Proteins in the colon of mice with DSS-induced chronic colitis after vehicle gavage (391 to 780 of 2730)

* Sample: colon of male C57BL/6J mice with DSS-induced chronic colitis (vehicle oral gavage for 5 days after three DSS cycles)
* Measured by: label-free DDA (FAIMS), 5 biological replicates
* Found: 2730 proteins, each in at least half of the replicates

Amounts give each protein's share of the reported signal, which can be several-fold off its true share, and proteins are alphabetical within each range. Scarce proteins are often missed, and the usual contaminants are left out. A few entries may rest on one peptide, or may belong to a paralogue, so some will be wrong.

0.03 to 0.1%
* Acaa1a – 3-ketoacyl-CoA thiolase A, peroxisomal [Q921H8]
* Aco1 – Cytoplasmic aconitate hydratase [P28271]
* Actr2 – Actin-related protein 2 [P61161]
* Adh5 – Alcohol dehydrogenase class-3 [P28474]
* Adk – Adenosine kinase [P55264]
* Akr1a1 – Aldo-keto reductase family 1 member A1 [Q9JII6]
* Anp32b – Acidic leucine-rich nuclear phosphoprotein 32 family member B [Q9EST5]
* Arcn1 – Coatomer subunit delta [Q5XJY5]
* Arpc3 – Actin-related protein 2/3 complex subunit 3 [Q9JM76]
* Arpc5 – Actin-related protein 2/3 complex subunit 5 [Q9CPW4]
* Atic – Bifunctional purine biosynthesis protein ATIC [Q9CWJ9]
* Atp5me – ATP synthase F(0) complex subunit e, mitochondrial [Q06185]
* Atp5pd – ATP synthase peripheral stalk subunit d, mitochondrial [Q9DCX2]
* Bdh1 – D-beta-hydroxybutyrate dehydrogenase, mitochondrial [Q80XN0]
* Ca3 – Carbonic anhydrase 3 [P16015]
* Calb2 – Calretinin [Q08331]
* Cand1 – Cullin-associated NEDD8-dissociated protein 1 [Q6ZQ38]
* Capn1 – Calpain-1 catalytic subunit [O35350]
* Casp6 – Caspase-6 [O08738]
* Cbr3 – Carbonyl reductase [NADPH] 3 [Q8K354]
* Cdc42 – Cell division control protein 42 homolog [P60766]
* Copb2 – Coatomer subunit beta' [O55029]
* Cpt2 – Carnitine O-palmitoyltransferase 2, mitochondrial [P52825]
* Ctnnd1 – Catenin delta-1 [P30999]
* Cttn – Src substrate cortactin [Q60598]
* Dars1 – Aspartate--tRNA ligase, cytoplasmic [Q922B2]
* Ddb1 – DNA damage-binding protein 1 [Q3U1J4]
* Ddost – Dolichyl-diphosphooligosaccharide--protein glycosyltransferase 48 kDa subunit [O54734]
* Ddx1 – ATP-dependent RNA helicase DDX1 [Q91VR5]
* Dlst – Dihydrolipoyllysine-residue succinyltransferase component of 2-oxoglutarate dehydrogenase complex, mitochondrial [Q9D2G2]
* Dnajb11 – DnaJ homolog subfamily B member 11 [Q99KV1]
* Echs1 – Enoyl-CoA hydratase, mitochondrial [Q8BH95]
* Eef1b – Elongation factor 1-beta [O70251]
* Ehd1 – EH domain-containing protein 1 [Q9WVK4]
* Eif3e – Eukaryotic translation initiation factor 3 subunit E [P60229]
* Erap1 – Endoplasmic reticulum aminopeptidase 1 [Q9EQH2]
* Esyt1 – Extended synaptotagmin-1 [Q3U7R1]
* Fabp2 – Fatty acid-binding protein, intestinal [P55050]
* G3bp1 – Ras GTPase-activating protein-binding protein 1 [P97855]
* G6pdx – Glucose-6-phosphate 1-dehydrogenase X [Q00612]
* Gale – UDP-glucose 4-epimerase [Q8R059]
* Gars1 – Glycine--tRNA ligase [Q9CZD3]
* Gcn1 – Stalled ribosome sensor GCN1 [E9PVA8]
* Glo1 – Lactoylglutathione lyase [Q9CPU0]
* Gna11 – Guanine nucleotide-binding protein subunit alpha-11 [P21278]
* Gpd1l – Glycerol-3-phosphate dehydrogenase 1-like protein [Q3ULJ0]
* Gsn – Gelsolin [P13020]
* Gss – Glutathione synthetase [P51855]
* Gsta4 – Glutathione S-transferase A4 [P24472]
* Hars1 – Histidine--tRNA ligase, cytoplasmic [Q61035]
* Hnrnpa1 – Heterogeneous nuclear ribonucleoprotein A1 [P49312]
* Hnrnph2 – Heterogeneous nuclear ribonucleoprotein H2 [P70333]
* Hnrnpl – Heterogeneous nuclear ribonucleoprotein L [Q8R081]
* Impdh2 – Inosine-5'-monophosphate dehydrogenase 2 [P24547]
* Isg15 – Ubiquitin-like protein ISG15 [Q64339]
* Kars1 – Lysine--tRNA ligase [Q99MN1]
* Khsrp – Far upstream element-binding protein 2 [Q3U0V1]
* Kif5b – Kinesin-1 heavy chain [Q61768]
* Krt7 – Keratin, type II cytoskeletal 7 [Q9DCV7]
* Lap3 – Cytosol aminopeptidase [Q9CPY7]
* Lasp1 – LIM and SH3 domain protein 1 [Q61792]
* Letm1 – Mitochondrial proton/calcium exchanger protein [Q9Z2I0]
* Lman1 – Protein ERGIC-53 [Q9D0F3]
* Lrpprc – Leucine-rich PPR motif-containing protein, mitochondrial [Q6PB66]
* Lrrc59 – Leucine-rich repeat-containing protein 59 [Q922Q8]
* Mapk3 – Mitogen-activated protein kinase 3 [Q63844]
* Mcm2 – DNA replication licensing factor MCM2 [P97310]
* Mrps34 – Small ribosomal subunit protein mS34 [Q9JIK9]
* Myl9 – Myosin regulatory light polypeptide 9 [Q9CQ19]
* Ndufs1 – NADH-ubiquinone oxidoreductase 75 kDa subunit, mitochondrial [Q91VD9]
* Nme2 – Nucleoside diphosphate kinase B [Q01768]
* Nsf – Vesicle-fusing ATPase [P46460]
* Oxct1 – Succinyl-CoA:3-ketoacid coenzyme A transferase 1, mitochondrial [Q9D0K2]
* P01878 – Ig alpha chain C region
* P06330 – Ig heavy chain V region AC38 205.12
* Parva – Alpha-parvin [Q9EPC1]
* Pc – Pyruvate carboxylase, mitochondrial [Q05920]
* Pfkl – ATP-dependent 6-phosphofructokinase, liver type [P12382]
* Pfkp – ATP-dependent 6-phosphofructokinase, platelet type [Q9WUA3]
* Pgm2 – Phosphopentomutase [Q7TSV4]
* Phb1 – Prohibitin 1 [P67778]
* Phb2 – Prohibitin-2 [O35129]
* Plaa – Phospholipase A-2-activating protein [P27612]
* Pnp – Purine nucleoside phosphorylase [P23492]
* Por – NADPH--cytochrome P450 reductase [P37040]
* Postn – Periostin [Q62009]
* Prelp – Prolargin [Q9JK53]
* Prkcsh – Glucosidase 2 subunit beta [O08795]
* Prps2 – Ribose-phosphate pyrophosphokinase 2 [Q9CS42]
* Psma4 – Proteasome subunit alpha type-4 [Q9R1P0]
* Psma5 – Proteasome subunit alpha type-5 [Q9Z2U1]
* Psmb4 – Proteasome subunit beta type-4 [P99026]
* Psmc2 – 26S proteasome regulatory subunit 7 [P46471]
* Psmd11 – 26S proteasome non-ATPase regulatory subunit 11 [Q8BG32]
* Psmd2 – 26S proteasome non-ATPase regulatory subunit 2 [Q8VDM4]
* Psme2 – Proteasome activator complex subunit 2 [P97372]
* Ptms – Parathymosin [Q9D0J8]
* Rab14 – Ras-related protein Rab-14 [Q91V41]
* Rab18 – Ras-related protein Rab-18 [P35293]
* Rab5b – Ras-related protein Rab-5B [P61021]
* Rab7a – Ras-related protein Rab-7a [P51150]
* Rac1 – Ras-related C3 botulinum toxin substrate 1 [P63001]
* Rnh1 – Ribonuclease inhibitor [Q91VI7]
* Rpl11 – Large ribosomal subunit protein uL5 [Q9CXW4]
* Rpl12 – Large ribosomal subunit protein uL11 [P35979]
* Rpl22 – Large ribosomal subunit protein eL22 [P67984]
* Rpl23a – Large ribosomal subunit protein uL23 [P62751]
* Rpl24 – Large ribosomal subunit protein eL24 [Q8BP67]
* Rpl26 – Large ribosomal subunit protein uL24 [P61255]
* Rpl28 – Large ribosomal subunit protein eL28 [P41105]
* Rplp0 – Large ribosomal subunit protein uL10 [P14869]
* Rpn2 – Dolichyl-diphosphooligosaccharide--protein glycosyltransferase subunit 2 [Q9DBG6]
* Rps6 – Small ribosomal subunit protein eS6 [P62754]
* Rps6ka1 – Ribosomal protein S6 kinase alpha-1 [P18653]
* Rps8 – Small ribosomal subunit protein eS8 [P62242]
* Samhd1 – Deoxynucleoside triphosphate triphosphohydrolase SAMHD1 [Q60710]
* Scp2 – Sterol carrier protein 2 [P32020]
* Sfn – 14-3-3 protein sigma [O70456]
* Sfpq – Splicing factor, proline- and glutamine-rich [Q8VIJ6]
* Slc12a2 – Solute carrier family 12 member 2 [P55012]
* Slc25a3 – Solute carrier family 25 member 3 [Q8VEM8]
* Slc25a4 – ADP/ATP translocase 1 [P48962]
* Spr – Sepiapterin reductase [Q64105]
* Srm – Spermidine synthase [Q64674]
* Ssb – Lupus La protein homolog [P32067]
* Suclg1 – Succinate--CoA ligase [ADP/GDP-forming] subunit alpha, mitochondrial [Q9WUM5]
* Syncrip – Heterogeneous nuclear ribonucleoprotein Q [Q7TMK9]
* Tppp3 – Tubulin polymerization-promoting protein family member 3 [Q9CRB6]
* Trim28 – Transcription intermediary factor 1-beta [Q62318]
* Tubb5 – Tubulin beta-5 chain [P99024]
* Twf1 – Twinfilin-1 [Q91YR1]
* Txnl1 – Thioredoxin-like protein 1 [Q8CDN6]
* Uap1 – UDP-N-acetylhexosamine pyrophosphorylase [Q91YN5]
* Ube2k – Ubiquitin-conjugating enzyme E2 K [P61087]
* Ube2n – Ubiquitin-conjugating enzyme E2 N [P61089]
* Upf1 – Regulator of nonsense transcripts 1 [Q9EPU0]
* Uqcrc1 – Cytochrome b-c1 complex subunit 1, mitochondrial [Q9CZ13]
* Vdac1 – Non-selective voltage-gated ion channel VDAC1 [Q60932]
* Vwa5a – von Willebrand factor A domain-containing protein 5A [Q99KC8]
* Ybx1 – Y-box-binding protein 1 [P62960]
* Ywhag – 14-3-3 protein gamma [P61982]

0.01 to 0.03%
* Aacs – Acetoacetyl-CoA synthetase [Q9D2R0]
* Aars1 – Alanine--tRNA ligase, cytoplasmic [Q8BGQ7]
* Abcb1a – ATP-dependent translocase ABCB1 [P21447]
* Abce1 – ATP-binding cassette sub-family E member 1 [P61222]
* Abhd14b – Putative protein-lysine deacylase ABHD14B [Q8VCR7]
* Acaca – Acetyl-CoA carboxylase 1 [Q5SWU9]
* Actr1a – Alpha-centractin [P61164]
* Ahcyl2 – Putative adenosylhomocysteinase 3 [Q68FL4]
* Aifm1 – Apoptosis-inducing factor 1, mitochondrial [Q9Z0X1]
* Akr1b8 – Aldose reductase-related protein 2 [P45377]
* Alcam – CD166 antigen [Q61490]
* Aldh18a1 – Delta-1-pyrroline-5-carboxylate synthase [Q9Z110]
* Aldh6a1 – Methylmalonate-semialdehyde/malonate-semialdehyde dehydrogenase [acylating], mitochondrial [Q9EQ20]
* Aldh9a1 – 4-trimethylaminobutyraldehyde dehydrogenase [Q9JLJ2]
* Anxa3 – Annexin A3 [O35639]
* Anxa7 – Annexin A7 [Q07076]
* Ap2a2 – AP-2 complex subunit alpha-2 [P17427]
* Ap2b1 – AP-2 complex subunit beta [Q9DBG3]
* Arhgap1 – Rho GTPase-activating protein 1 [Q5FWK3]
* Arhgef16 – Rho guanine nucleotide exchange factor 16 [Q3U5C8]
* Arl1 – ADP-ribosylation factor-like protein 1 [P61211]
* Asl – Argininosuccinate lyase [Q91YI0]
* Atp2a3 – Sarcoplasmic/endoplasmic reticulum calcium ATPase 3 [Q64518]
* Atp2b4 – Plasma membrane calcium-transporting ATPase 4 [Q6Q477]
* Atp5mf – ATP synthase F(0) complex subunit f, mitochondrial [P56135]
* Atp5pf – ATP synthase peripheral stalk subunit F6, mitochondrial [P97450]
* Atp6v1a – V-type proton ATPase catalytic subunit A [P50516]
* Blvra – Biliverdin reductase A [Q9CY64]
* Blvrb – Flavin reductase (NADPH) [Q923D2]
* Bpnt1 – 3'(2'),5'-bisphosphate nucleotidase 1 [Q9Z0S1]
* Bzw1 – eIF5-mimic protein 2 [Q9CQC6]
* Calu – Calumenin [O35887]
* Capg – Macrophage-capping protein [P24452]
* Capns1 – Calpain small subunit 1 [O88456]
* Casp1 – Caspase-1 [P29452]
* Cat – Catalase [P24270]
* Cavin2 – Caveolae-associated protein 2 [Q63918]
* Cdh1 – Cadherin-1 [P09803]
* Ces2c – Acylcarnitine hydrolase [Q91WG0]
* Chdh – Choline dehydrogenase, mitochondrial [Q8BJ64]
* Ckap4 – Cytoskeleton-associated protein 4 [Q8BMK4]
* Clta – Clathrin light chain A [O08585]
* Cltb – Clathrin light chain B [Q6IRU5]
* Cluh – Clustered mitochondria protein homolog [Q5SW19]
* Cotl1 – Coactosin-like protein [Q9CQI6]
* Cox6b1 – Cytochrome c oxidase subunit 6B1 [P56391]
* Cse1l – Exportin-2 [Q9ERK4]
* Ctsd – Cathepsin D [P18242]
* Ctsz – Cathepsin Z [Q9WUU7]
* Cyfip1 – Cytoplasmic FMR1-interacting protein 1 [Q7TMB8]
* Dctn2 – Dynactin subunit 2 [Q99KJ8]
* Decr1 – 2,4-dienoyl-CoA reductase [(3E)-enoyl-CoA-producing], mitochondrial [Q9CQ62]
* Dhx15 – ATP-dependent RNA helicase DHX15 [O35286]
* Dhx9 – ATP-dependent RNA helicase A [O70133]
* Dlat – Dihydrolipoyllysine-residue acetyltransferase component of pyruvate dehydrogenase complex, mitochondrial [Q8BMF4]
* Dmd – Dystrophin [P11531]
* Dnm1l – Dynamin-1-like protein [Q8K1M6]
* Dnpep – Aspartyl aminopeptidase [Q9Z2W0]
* Dpp3 – Dipeptidyl peptidase 3 [Q99KK7]
* Dpysl3 – Dihydropyrimidinase-related protein 3 [Q62188]
* Dsg2 – Desmoglein-2 [O55111]
* Eci1 – Enoyl-CoA delta isomerase 1, mitochondrial [P42125]
* Eea1 – Early endosome antigen 1 [Q8BL66]
* Efhd2 – EF-hand domain-containing protein D2 [Q9D8Y0]
* Ehd4 – EH domain-containing protein 4 [Q9EQP2]
* Eif3b – Eukaryotic translation initiation factor 3 subunit B [Q8JZQ9]
* Eif3c – Eukaryotic translation initiation factor 3 subunit C [Q8R1B4]
* Eif3i – Eukaryotic translation initiation factor 3 subunit I [Q9QZD9]
* Eif6 – Eukaryotic translation initiation factor 6 [O55135]
* Elavl1 – ELAV-like protein 1 [P70372]
* Elob – Elongin-B [P62869]
* Eml2 – Echinoderm microtubule-associated protein-like 2 [Q7TNG5]
* Ephx1 – Epoxide hydrolase 1 [Q9D379]
* Ergic1 – Endoplasmic reticulum-Golgi intermediate compartment protein 1 [Q9DC16]
* Erp29 – Endoplasmic reticulum resident protein 29 [P57759]
* Esd – S-formylglutathione hydrolase [Q9R0P3]
* Etfdh – Electron transfer flavoprotein-ubiquinone oxidoreductase, mitochondrial [Q921G7]
* Fam162a – Protein FAM162A [Q9D6U8]
* Fam3b – Protein FAM3B [Q9D309]
* Farsb – Phenylalanine--tRNA ligase beta subunit [Q9WUA2]
* Fbp2 – Fructose-1,6-bisphosphatase isozyme 2 [P70695]
* Fdps – Farnesyl pyrophosphate synthase [Q920E5]
* Galnt7 – N-acetylgalactosaminyltransferase 7 [Q80VA0]
* Gatd3 – Glutamine amidotransferase-like class 1 domain-containing protein 3, mitochondrial [Q9D172]
* Gclc – Glutamate--cysteine ligase catalytic subunit [P97494]
* Gmppb – Mannose-1-phosphate guanylyltransferase catalytic subunit beta [Q8BTZ7]
* Gnpda2 – Glucosamine-6-phosphate deaminase 2 [Q9CRC9]
* Gpa33 – Cell surface A33 antigen [Q9JKA5]
* Gpx2 – Glutathione peroxidase 2 [Q9JHC0]
* Gsr – Glutathione reductase, mitochondrial [P47791]
* Gstm2 – Glutathione S-transferase Mu 2 [P15626]
* H2az2 – Histone H2A.V [Q3THW5]
* H2bc3 – Histone H2B type 1-B [Q64475]
* Hibch – 3-hydroxyisobutyryl-CoA hydrolase, mitochondrial [Q8QZS1]
* Hnrnpf – Heterogeneous nuclear ribonucleoprotein F [Q9Z2X1]
* Hnrnpul2 – Heterogeneous nuclear ribonucleoprotein U-like protein 2 [Q00PI9]
* Hp1bp3 – Heterochromatin protein 1-binding protein 3 [Q3TEA8]
* Hprt1 – Hypoxanthine-guanine phosphoribosyltransferase [P00493]
* Hsd11b2 – 11-beta-hydroxysteroid dehydrogenase type 2 [P51661]
* Hsd17b11 – Estradiol 17-beta-dehydrogenase 11 [Q9EQ06]
* Hsd17b4 – Peroxisomal multifunctional enzyme type 2 [P51660]
* Iars1 – Isoleucine--tRNA ligase, cytoplasmic [Q8BU30]
* Ilk – Scaffold protein ILK [O55222]
* Impa1 – Inositol monophosphatase 1 [O55023]
* Ist1 – IST1 homolog [Q9CX00]
* Itga1 – Integrin alpha-1 [Q3V3R4]
* Itgb2 – Integrin beta-2 [P11835]
* Itgb4 – Integrin beta-4 [A2A863]
* Jup – Junction plakoglobin [Q02257]
* Kng1 – Kininogen-1 [O08677]
* Lama4 – Laminin subunit alpha-4 [P97927]
* Lamb1 – Laminin subunit beta-1 [P02469]
* Lamc1 – Laminin subunit gamma-1 [P02468]
* Lars1 – Leucine--tRNA ligase, cytoplasmic [Q8BMJ2]
* Lgals2 – Galectin-2 [Q9CQW5]
* Lima1 – LIM domain and actin-binding protein 1 [Q9ERG0]
* Lonp1 – Lon protease homolog, mitochondrial [Q8CGK3]
* Lypla1 – Acyl-protein thioesterase 1 [P97823]
* Map2k1 – Dual specificity mitogen-activated protein kinase kinase 1 [P31938]
* Map4 – Microtubule-associated protein 4 [P27546]
* Mapk1 – Mitogen-activated protein kinase 1 [P63085]
* Mapre1 – Microtubule-associated protein RP/EB family member 1 [Q61166]
* Mars1 – Methionine--tRNA ligase, cytoplasmic [Q68FL6]
* Mat2a – S-adenosylmethionine synthase isoform type-2 [Q3THS6]
* Me2 – NAD-dependent malic enzyme, mitochondrial [Q99KE1]
* Mgat4c – Alpha-1,3-mannosyl-glycoprotein 4-beta-N-acetylglucosaminyltransferase C [Q9D306]
* Mpst – 3-mercaptopyruvate sulfurtransferase [Q99J99]
* Mtco2 – Cytochrome c oxidase subunit 2 [P00405]
* Naca – Nascent polypeptide-associated complex subunit alpha, muscle-specific form [P70670]
* Nampt – Nicotinamide phosphoribosyltransferase [Q99KQ4]
* Nans – N-acetylneuraminate-9-phosphate synthase [Q99J77]
* Nars1 – Asparagine--tRNA ligase, cytoplasmic [Q8BP47]
* Ndufa4 – Cytochrome c oxidase subunit NDUFA4 [Q62425]
* Ndufs2 – NADH dehydrogenase [ubiquinone] iron-sulfur protein 2, mitochondrial [Q91WD5]
* Ndufv1 – NADH dehydrogenase [ubiquinone] flavoprotein 1, mitochondrial [Q91YT0]
* Niban2 – Protein Niban 2 [Q8R1F1]
* Nif3l1 – NIF3-like protein 1 [Q9EQ80]
* Nqo1 – NAD(P)H dehydrogenase [quinone] 1 [Q64669]
* Nsfl1c – NSFL1 cofactor p47 [Q9CZ44]
* Nt5c – 5'(3')-deoxyribonucleotidase, cytosolic type [Q9JM14]
* Nudc – Nuclear migration protein nudC [O35685]
* Numa1 – Nuclear mitotic apparatus protein 1 [E9Q7G0]
* Ola1 – Obg-like ATPase 1 [Q9CZ30]
* Ovol1 – Putative transcription factor Ovo-like 1 [Q9WTJ2]
* P01631 – Ig kappa chain V-II region 26-10
* Pafah1b1 – Platelet-activating factor acetylhydrolase IB subunit beta [P63005]
* Pcbp1 – Poly(rC)-binding protein 1 [P60335]
* Pcca – Propionyl-CoA carboxylase alpha chain, mitochondrial [Q91ZA3]
* Pcna – Proliferating cell nuclear antigen [P17918]
* Pdha1 – Pyruvate dehydrogenase E1 component subunit alpha, somatic form, mitochondrial [P35486]
* Pdlim7 – PDZ and LIM domain protein 7 [Q3TJD7]
* Pebp1 – Phosphatidylethanolamine-binding protein 1 [P70296]
* Pgls – 6-phosphogluconolactonase [Q9CQ60]
* Phgdh – D-3-phosphoglycerate dehydrogenase [Q61753]
* Plxnb2 – Plexin-B2 [B2RXS4]
* Pml – Protein PML [Q60953]
* Pmm2 – Phosphomannomutase 2 [Q9Z2M7]
* Pnn – Pinin [O35691]
* Ppp1ca – Serine/threonine-protein phosphatase PP1-alpha catalytic subunit [P62137]
* Ppp1r12a – Protein phosphatase 1 regulatory subunit 12A [Q9DBR7]
* Ppp1r7 – Protein phosphatase 1 regulatory subunit 7 [Q3UM45]
* Ppp2ca – Serine/threonine-protein phosphatase 2A catalytic subunit alpha isoform [P63330]
* Prdx3 – Thioredoxin-dependent peroxide reductase, mitochondrial [P20108]
* Prpf8 – Pre-mRNA-processing-splicing factor 8 [Q99PV0]
* Psmb1 – Proteasome subunit beta type-1 [O09061]
* Psmb2 – Proteasome subunit beta type-2 [Q9R1P3]
* Psmb3 – Proteasome subunit beta type-3 [Q9R1P1]
* Psmb5 – Proteasome subunit beta type-5 [O55234]
* Psmb6 – Proteasome subunit beta type-6 [Q60692]
* Psmc1 – 26S proteasome regulatory subunit 4 [P62192]
* Psmc5 – 26S proteasome regulatory subunit 8 [P62196]
* Psmd13 – 26S proteasome non-ATPase regulatory subunit 13 [Q9WVJ2]
* Psmd3 – 26S proteasome non-ATPase regulatory subunit 3 [P14685]
* Psmd5 – 26S proteasome non-ATPase regulatory subunit 5 [Q8BJY1]
* Psmd6 – 26S proteasome non-ATPase regulatory subunit 6 [Q99JI4]
* Psmd8 – 26S proteasome non-ATPase regulatory subunit 8 [Q9CX56]
* Ptges3 – Prostaglandin E synthase 3 [Q9R0Q7]
* Ptma – Prothymosin alpha [P26350]
* Pycard – Apoptosis-associated speck-like protein containing a CARD [Q9EPB4]
* Q91V76 – Ester hydrolase C11orf54 homolog
* Rab10 – Ras-related protein Rab-10 [P61027]
* Rab2a – Ras-related protein Rab-2A [P53994]
* Rab6a – Ras-related protein Rab-6A [P35279]
* Rad23b – UV excision repair protein RAD23 homolog B [P54728]
* Rhoa – Transforming protein RhoA [Q9QUI0]
* Rigi – Antiviral innate immune response receptor RIG-I [Q6Q899]
* Rnpep – Aminopeptidase B [Q8VCT3]
* Rpl10 – Large ribosomal subunit protein uL16 [Q6ZWV3]
* Rpl23 – Large ribosomal subunit protein uL14 [P62830]
* Rpl30 – Large ribosomal subunit protein eL30 [P62889]
* Rpl31 – Large ribosomal subunit protein eL31 [P62900]
* Rpl35 – Large ribosomal subunit protein uL29 [Q6ZWV7]
* Rpl35a – Large ribosomal subunit protein eL33 [O55142]
* Rpl5 – Large ribosomal subunit protein uL18 [P47962]
* Rps12 – Small ribosomal subunit protein eS12 [P63323]
* Rps14 – Small ribosomal subunit protein uS11 [P62264]
* Rps21 – Small ribosomal subunit protein eS21 [Q9CQR2]
* Rps24 – Small ribosomal subunit protein eS24 [P62849]
* Rras – Ras-related protein R-Ras [P10833]
* Rsu1 – Ras suppressor protein 1 [Q01730]
* Sacm1l – Phosphatidylinositol-3-phosphatase SAC1 [Q9EP69]
* Sars1 – Serine--tRNA ligase, cytoplasmic [P26638]
* Sbds – Ribosome maturation protein SBDS [P70122]
* Sec61a1 – Protein transport protein Sec61 subunit alpha isoform 1 [P61620]
* Sec61b – Protein transport protein Sec61 subunit beta [Q9CQS8]
* Septin9 – Septin-9 [Q80UG5]
* Serbp1 – SERPINE1 mRNA-binding protein 1 [Q9CY58]
* Serpina1d – Alpha-1-antitrypsin 1-4 [Q00897]
* Serpinb5 – Serpin B5 [P70124]
* Shmt1 – Serine hydroxymethyltransferase, cytosolic [P50431]
* Shmt2 – Serine hydroxymethyltransferase, mitochondrial [Q9CZN7]
* Slmap – Sarcolemmal membrane-associated protein [Q3URD3]
* Smtn – Smoothelin [Q921U8]
* Snx12 – Sorting nexin-12 [O70493]
* Snx2 – Sorting nexin-2 [Q9CWK8]
* Sod2 – Superoxide dismutase [Mn], mitochondrial [P09671]
* Sorbs1 – Sorbin and SH3 domain-containing protein 1 [Q62417]
* Sord – Sorbitol dehydrogenase [Q64442]
* Ssr1 – Translocon-associated protein subunit alpha [Q9CY50]
* Stk38 – Serine/threonine-protein kinase 38 [Q91VJ4]
* Stt3a – Dolichyl-diphosphooligosaccharide--protein glycosyltransferase subunit STT3A [P46978]
* Stxbp3 – Syntaxin-binding protein 3 [Q60770]
* Sult1b1 – Sulfotransferase 1B1 [Q9QWG7]
* Sult1d1 – Sulfotransferase 1 family member D1 [Q3UZZ6]
* Tars1 – Threonine--tRNA ligase 1, cytoplasmic [Q9D0R2]
* Tm9sf2 – Transmembrane 9 superfamily member 2 [P58021]
* Tm9sf4 – Transmembrane 9 superfamily member 4 [Q8BH24]
* Tmed5 – Transmembrane emp24 domain-containing protein 5 [Q9CXE7]
* Tmed9 – Transmembrane emp24 domain-containing protein 9 [Q99KF1]
* Tmem33 – Transmembrane protein 33 [Q9CR67]
* Tmsb10 – Thymosin beta-10 [Q6ZWY8]
* Tmt1b – Thiol S-methyltransferase TMT1B [Q9DD20]
* Tpm3 – Tropomyosin alpha-3 chain [P21107]
* Tpr – Nucleoprotein TPR [F6ZDS4]
* Tpt1 – Translationally-controlled tumor protein [P63028]
* Trap1 – Heat shock protein 75 kDa, mitochondrial [Q9CQN1]
* Tspan8 – Tetraspanin-8 [Q8R3G9]
* Tuba4a – Tubulin alpha-4A chain [P68368]
* Txnrd1 – Thioredoxin reductase 1, cytoplasmic [Q9JMH6]
* Ube2l3 – Ubiquitin-conjugating enzyme E2 L3 [P68037]
* Ube2v2 – Ubiquitin-conjugating enzyme E2 variant 2 [Q9D2M8]
* Unc45a – Protein unc-45 homolog A [Q99KD5]
* Uso1 – General vesicular transport factor p115 [Q9Z1Z0]
* Usp5 – Ubiquitin carboxyl-terminal hydrolase 5 [P56399]
* Vasp – Vasodilator-stimulated phosphoprotein [P70460]
* Vat1 – Synaptic vesicle membrane protein VAT-1 homolog [Q62465]
* Vps35 – Vacuolar protein sorting-associated protein 35 [Q9EQH3]
* Yars1 – Tyrosine--tRNA ligase, cytoplasmic [Q91WQ3]
* Zg16 – Zymogen granule membrane protein 16 [Q8K0C5]